H2AFY – Core histone macro-H2A, Bos taurus

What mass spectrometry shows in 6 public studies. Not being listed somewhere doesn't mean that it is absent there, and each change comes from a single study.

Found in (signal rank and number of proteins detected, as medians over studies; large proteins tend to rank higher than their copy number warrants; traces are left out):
  anterior pituitary | no. 120 of 3800 (1 study)
  milk somatic cells | no. 220 of 1500 (1 study)
  cumulus cells | no. 310 of 2100 (1 study)
  testis | no. 770 of 4400 (1 study)
  MDBK cells | no. 730 of 3100 (1 study)
  MDBK cells (Bos taurus with Caprine alphaherpesvirus 1) | no. 760 of 3100 (1 study)

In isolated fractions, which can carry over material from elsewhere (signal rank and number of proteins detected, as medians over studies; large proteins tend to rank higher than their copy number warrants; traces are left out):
  heart, mitochondria | no. 770 of 3500 (1 study)